Title: Chlamydomonas reinhardtii CHLRE_02g141606v5 Dynein axonemal heavy chain 7

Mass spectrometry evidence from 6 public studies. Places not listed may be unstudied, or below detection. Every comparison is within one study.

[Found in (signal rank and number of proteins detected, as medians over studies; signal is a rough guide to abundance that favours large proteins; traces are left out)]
cultured cells: #2400 of 6200 (4 studies, 1700 to 4300)

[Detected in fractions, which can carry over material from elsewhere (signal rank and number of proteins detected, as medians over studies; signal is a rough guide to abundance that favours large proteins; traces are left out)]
cultured cells, cilia: #11 of 820 (1 study)
cilia: #110 of 1100 (1 study)